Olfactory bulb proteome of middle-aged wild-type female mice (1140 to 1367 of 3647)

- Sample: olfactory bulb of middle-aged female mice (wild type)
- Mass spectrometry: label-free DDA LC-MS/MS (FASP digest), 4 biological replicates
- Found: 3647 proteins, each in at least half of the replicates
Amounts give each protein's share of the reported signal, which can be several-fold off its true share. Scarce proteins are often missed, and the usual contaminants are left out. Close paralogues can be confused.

Rank,Gene,Description,Share (ppm)
1140,Sec24c,"SEC24 homolog C, COPII coat complex component",92
1141,Kpna3,Importin subunit alpha-4,92
1142,Pmpcb,Mitochondrial-processing peptidase subunit beta,92
1143,Rap1b,Ras-related protein Rap-1b,92
1144,Psmc5,26S proteasome regulatory subunit 8,92
1145,Ass1,Argininosuccinate synthase,92
1146,Adss2,Adenylosuccinate synthetase isozyme 2,92
1147,Nudc,Nuclear migration protein nudC,91
1148,Aip,AH receptor-interacting protein,91
1149,Vcpip1,Deubiquitinating protein VCPIP1,91
1150,Tspan7,Tetraspanin-7,91
1151,Dars1,"Aspartate--tRNA ligase, cytoplasmic",91
1152,Ppp1r9a,"Protein phosphatase 1, regulatory subunit 9A",90
1153,Slk,STE20-like serine/threonine-protein kinase,90
1154,Hadh,"Hydroxyacyl-coenzyme A dehydrogenase, mitochondrial",90
1155,Inpp4a,Inositol polyphosphate-4-phosphatase type I A,90
1156,Ogt,UDP-N-acetylglucosamine--peptide N-acetylglucosaminyltransferase 110 kDa subunit,90
1157,Ptk2b,Protein-tyrosine kinase 2-beta,90
1158,Iqsec2,IQ motif and SEC7 domain-containing protein 2,89
1159,Sccpdh,Saccharopine dehydrogenase-like oxidoreductase,89
1160,Ubqln1,Ubiquilin-1,89
1161,Xrn2,5'-3' exoribonuclease 2,89
1162,Clip1,CAP-Gly domain-containing linker protein 1,89
1163,Isoc1,Isochorismatase domain-containing protein 1,89
1164,Gsr,"Glutathione reductase, mitochondrial",89
1165,Tanc2,Protein TANC2,88
1166,Exoc8,Exocyst complex component 8,88
1167,Timm9,Mitochondrial import inner membrane translocase subunit Tim9,88
1168,Scamp3,Secretory carrier-associated membrane protein 3,88
1169,Acin1,Apoptotic chromatin condensation inducer in the nucleus,88
1170,Hpx,Hemopexin,88
1171,Nutf2,Nuclear transport factor 2,88
1172,Gprc5b,G-protein coupled receptor family C group 5 member B,88
1173,Rtn1,Reticulon-1,88
1174,Cars1,"Cysteine--tRNA ligase, cytoplasmic",88
1175,Srsf4,Serine/arginine-rich splicing factor 4,88
1176,Tiam2,Rho guanine nucleotide exchange factor TIAM2,87
1177,Sec24b,"SEC24 homolog B, COPII coat complex component",87
1178,Hyou1,Hypoxia up-regulated protein 1,87
1179,Nup153,Nuclear pore complex protein Nup153,87
1180,Llgl1,Lethal(2) giant larvae protein homolog 1,87
1181,Lsm14b,Protein LSM14 homolog B,87
1182,Acadm,"Medium-chain specific acyl-CoA dehydrogenase, mitochondrial",87
1183,C1qbp,"Complement component 1 Q subcomponent-binding protein, mitochondrial",87
1184,Hdhd2,Haloacid dehalogenase-like hydrolase domain-containing protein 2,87
1185,Ewsr1,RNA-binding protein EWS,86
1186,Cldn3,Claudin-3,86
1187,Pgbd5,PiggyBac transposable element-derived protein 5,86
1188,Syne1,Nesprin-1,86
1189,Scn9a,Sodium channel protein type 9 subunit alpha,86
1190,Vbp1,Prefoldin subunit 3,86
1191,Larp1,La-related protein 1,86
1192,Slc25a18,Mitochondrial glutamate carrier 2,86
1193,Hmox2,Heme oxygenase 2,86
1194,Poldip3,Polymerase delta-interacting protein 3,86
1195,Rab6b,Ras-related protein Rab-6B,86
1196,Aldh1a1,Aldehyde dehydrogenase 1A1,86
1197,Gnaz,Guanine nucleotide-binding protein G(z) subunit alpha,86
1198,Gphn,Gephyrin,86
1199,Kyat3,Kynurenine--oxoglutarate transaminase 3,86
1200,Oga,Protein O-GlcNAcase,85
1201,Acot9/Acot10,"Acyl-coenzyme A thioesterase 9, mitochondrial",85
1202,Cyfip2,Cytoplasmic FMR1-interacting protein 2,85
1203,Plpbp,Pyridoxal phosphate homeostasis protein,85
1204,Myl12b,Myosin regulatory light chain 12B,85
1205,Fhl1,Four and a half LIM domains protein 1,85
1206,Fn3krp,Ketosamine-3-kinase,84
1207,Ube2k,Ubiquitin-conjugating enzyme E2 K,84
1208,Tubb6,Tubulin beta-6 chain,84
1209,Ndufs5,NADH dehydrogenase [ubiquinone] iron-sulfur protein 5,84
1210,Bclaf1,Bcl-2-associated transcription factor 1,84
1211,Bzw1,eIF5-mimic protein 2,84
1212,Sec31a,Protein transport protein Sec31A,84
1213,Nid2,Nidogen-2,84
1214,Psmb2,Proteasome subunit beta type-2,84
1215,FAM120A,Constitutive coactivator of PPAR-gamma-like protein 1,84
1216,Rnh1,Ribonuclease inhibitor,84
1217,Uso1,General vesicular transport factor p115,83
1218,Pals2,Protein PALS2,83
1219,Abhd16a,Phosphatidylserine lipase ABHD16A,83
1220,Hectd4,HECT domain E3 ubiquitin protein ligase 4,83
1221,Vamp4,Vesicle-associated membrane protein 4,83
1222,Pfdn4,Prefoldin subunit 4,83
1223,Psma7,Proteasome subunit alpha type-7,83
1224,Actr1a,Alpha-centractin,82
1225,Acp1,Low molecular weight phosphotyrosine protein phosphatase,82
1226,Prrc2a,Protein PRRC2A,82
1227,Ubxn1,UBX domain-containing protein 1,82
1228,Ccdc177,Coiled-coil domain-containing protein 177,82
1229,Eipr1,EARP and GARP complex-interacting protein 1,82
1230,Nrip3,Nuclear receptor-interacting protein 3,82
1231,Samm50,Sorting and assembly machinery component 50 homolog,82
1232,Hip1r,Huntingtin-interacting protein 1-related protein,82
1233,Ppp1r12a,Protein phosphatase 1 regulatory subunit 12A,82
1234,Csde1,Cold shock domain-containing protein E1,82
1235,Blmh,Bleomycin hydrolase,82
1236,Vps26b,Vacuolar protein sorting-associated protein 26B,82
1237,Ahnak,AHNAK nucleoprotein,82
1238,Dhx15,ATP-dependent RNA helicase DHX15,82
1239,Sgpl1,Sphingosine-1-phosphate lyase 1,81
1240,Slc17a7,Vesicular glutamate transporter 1,81
1241,Ubqln2,Ubiquilin-2,81
1242,Clybl,"Citramalyl-CoA lyase, mitochondrial",81
1243,Srpk2,SRSF protein kinase 2,81
1244,Csnk1e,Casein kinase I isoform epsilon,81
1245,Agk,"Acylglycerol kinase, mitochondrial",81
1246,Tecr,Very-long-chain enoyl-CoA reductase,81
1247,Sh3glb1,Endophilin-B1,81
1248,Map7,Ensconsin,81
1249,Mccc1,"Methylcrotonoyl-CoA carboxylase subunit alpha, mitochondrial",81
1250,Tmem256,Transmembrane protein 256,81
1251,Arcn1,Coatomer subunit delta,80
1252,Ppp2r2a,Serine/threonine-protein phosphatase 2A 55 kDa regulatory subunit B alpha isoform,80
1253,Ablim3,Actin-binding LIM protein 3,80
1254,Fah,Fumarylacetoacetase,80
1255,Hsd17b4,Peroxisomal multifunctional enzyme type 2,80
1256,Borcs6,BLOC-1-related complex subunit 6,80
1257,Ap3m2,AP-3 complex subunit mu-2,80
1258,Kiaa1671,Uncharacterized protein KIAA1671,80
1259,Rims2,Regulating synaptic membrane exocytosis protein 2,80
1260,Ppm1h,Protein phosphatase 1H,80
1261,Omg,Oligodendrocyte-myelin glycoprotein,80
1262,Cwc15,Spliceosome-associated protein CWC15 homolog,80
1263,Slc4a4,Anion exchange protein,80
1264,Ahsg,Alpha-2-HS-glycoprotein,80
1265,Gdap1l1,Ganglioside-induced differentiation-associated protein 1-like 1,80
1266,Me3,"NADP-dependent malic enzyme, mitochondrial",79
1267,Gcsh,"Glycine cleavage system H protein, mitochondrial",79
1268,Ssbp1,"Single-stranded DNA-binding protein, mitochondrial",79
1269,Ankrd63,Ankyrin repeat domain-containing protein 63,79
1270,H3-3a/H3-5,Histone H3.3,79
1271,Mff,Mitochondrial fission factor,79
1272,Nt5c,"5'(3')-deoxyribonucleotidase, cytosolic type",79
1273,Prune2,Protein prune homolog 2,79
1274,Cat,Catalase,79
1275,Ddb1,DNA damage-binding protein 1,79
1276,Cacng8,Voltage-dependent calcium channel gamma-8 subunit,79
1277,Abhd12,Lysophosphatidylserine lipase ABHD12,78
1278,Cyb5r3,NADH-cytochrome b5 reductase 3,78
1279,Tcof1,Treacle protein,78
1280,Rps10,Small ribosomal subunit protein eS10,78
1281,Ptprs,Receptor-type tyrosine-protein phosphatase S,78
1282,Rps24,Small ribosomal subunit protein eS24,78
1283,Vgf,Neurosecretory protein VGF,78
1284,Pfdn6,Prefoldin subunit 6,78
1285,Rims1,Regulating synaptic membrane exocytosis protein 1,77
1286,Hapln2,Hyaluronan and proteoglycan link protein 2,77
1287,Lypla2,Acyl-protein thioesterase 2,77
1288,Ugp2,UTP--glucose-1-phosphate uridylyltransferase,77
1289,Rcc2,Protein RCC2,77
1290,Kank3,KN motif and ankyrin repeat domain-containing protein 3,77
1291,H1f10,"H1 histone family, member X",77
1292,Dnm3,Dynamin-3,77
1293,Gars1,Glycine--tRNA ligase,77
1294,Erc2,ERC protein 2,77
1295,Cdc42bpb,Serine/threonine-protein kinase MRCK beta,77
1296,Stmn2,Stathmin-2,77
1297,Diras1,GTP-binding protein Di-Ras1,77
1298,Phyhip,Phytanoyl-CoA hydroxylase-interacting protein,76
1299,Adprh,ADP-ribosylhydrolase ARH1,76
1300,Syncrip,Heterogeneous nuclear ribonucleoprotein Q,76
1301,Ube2i,SUMO-conjugating enzyme UBC9,76
1302,App,Amyloid-beta precursor protein,76
1303,Pnma8b,PNMA family member 8B,76
1304,Api5,Apoptosis inhibitor 5,76
1305,Nlgn3,Neuroligin-3,76
1306,Isoc2a,Isochorismatase domain-containing protein 2A,76
1307,Marcksl1,MARCKS-related protein,76
1308,Rabggta,Geranylgeranyl transferase type-2 subunit alpha,75
1309,Pitpnm2,Membrane-associated phosphatidylinositol transfer protein 2,75
1310,Caprin1,Caprin-1,75
1311,Plxnb1,Plexin-B1,75
1312,Clpp,"ATP-dependent Clp protease proteolytic subunit, mitochondrial",75
1313,Nfs1,Cysteine desulfurase,75
1314,Gng7,Guanine nucleotide-binding protein G(I)/G(S)/G(O) subunit gamma-7,75
1315,L2hgdh,"L-2-hydroxyglutarate dehydrogenase, mitochondrial",75
1316,Rabep1,Rab GTPase-binding effector protein 1,75
1317,Slc8a2,Sodium/calcium exchanger 2,75
1318,Rps13,Small ribosomal subunit protein uS15,74
1319,Psmd4,26S proteasome non-ATPase regulatory subunit 4,74
1320,Smarcc2,SWI/SNF complex subunit SMARCC2,74
1321,Cacna1a,Voltage-dependent P/Q-type calcium channel subunit alpha-1A,74
1322,Sik3,Serine/threonine-protein kinase SIK3,74
1323,Zmat2,Zinc finger matrin-type protein 2,74
1324,Stx2,Syntaxin-2,74
1325,Mtch1,Mitochondrial carrier homolog 1,74
1326,Rab11fip5,Rab11 family-interacting protein 5,74
1327,Nampt,Nicotinamide phosphoribosyltransferase,73
1328,Crk,Adapter molecule crk,73
1329,Farsb,Phenylalanine--tRNA ligase beta subunit,73
1330,Tpm4,Tropomyosin alpha-4 chain,73
1331,Mark2,Serine/threonine-protein kinase MARK2,73
1332,Acadvl,"Very long-chain specific acyl-CoA dehydrogenase, mitochondrial",73
1333,Hibadh,"3-hydroxyisobutyrate dehydrogenase, mitochondrial",73
1334,Apex1,DNA repair nuclease/redox regulator APEX1,73
1335,Pfdn2,Prefoldin subunit 2,73
1336,Sri,Sorcin,73
1337,Dhrs4,Dehydrogenase/reductase SDR family member 4,73
1338,Fyttd1,UAP56-interacting factor,72
1339,Fam241b,Protein FAM241B,72
1340,Cbr3,Carbonyl reductase [NADPH] 3,72
1341,Dgkb,Diacylglycerol kinase beta,72
1342,Armc1,Armadillo repeat-containing protein 1,72
1343,Dock3,Dedicator of cytokinesis protein 3,71
1344,Rpl39,Large ribosomal subunit protein eL39,71
1345,Iqsec3,IQ motif and SEC7 domain-containing protein 3,71
1346,Sf3b1,Splicing factor 3B subunit 1,71
1347,Mtarc2,Mitochondrial amidoxime reducing component 2,71
1348,Stxbp5,Syntaxin-binding protein 5,71
1349,Alad,Delta-aminolevulinic acid dehydratase,71
1350,Gng5,Guanine nucleotide-binding protein G(I)/G(S)/G(O) subunit gamma-5,71
1351,Arpc3,Actin-related protein 2/3 complex subunit 3,71
1352,Rps18,Small ribosomal subunit protein uS13,70
1353,Cops2,COP9 signalosome complex subunit 2,70
1354,Por,NADPH--cytochrome P450 reductase,70
1355,Rgs7,Regulator of G-protein signaling 7,70
1356,Psma4,Proteasome subunit alpha type-4,70
1357,Cspg5,Chondroitin sulfate proteoglycan 5,70
1358,Atp5mg,"ATP synthase F(0) complex subunit g, mitochondrial",70
1359,Ppp1ca,Serine/threonine-protein phosphatase PP1-alpha catalytic subunit,70
1360,Rack1,Small ribosomal subunit protein RACK1,70
1361,Dctn3,Dynactin subunit 3,70
1362,Pak2,Serine/threonine-protein kinase PAK 2,70
1363,Mocs3,Adenylyltransferase and sulfurtransferase MOCS3,69
1364,Maob,Amine oxidase [flavin-containing] B,69
1365,Adam23,Disintegrin and metalloproteinase domain-containing protein 23,69
1366,Psma3,Proteasome subunit alpha type-3,69
1367,Vps51,Vacuolar protein sorting-associated protein 51 homolog,69